fusA Elongation factor G in Flavobacterium johnsoniae [A5FMY3]

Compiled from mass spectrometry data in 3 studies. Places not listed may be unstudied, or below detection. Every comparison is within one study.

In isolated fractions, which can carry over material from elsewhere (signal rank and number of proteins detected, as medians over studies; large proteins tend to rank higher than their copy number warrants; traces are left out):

cultured cells, soluble fraction | #5 of 2400 (1 study)
cultured cells, culture medium | #60 of 1200 (1 study)
cultured cells, membranes | #75 of 1700 (2 studies, 28 to 120)
cultured cells, outer membrane | #190 of 1800 (1 study)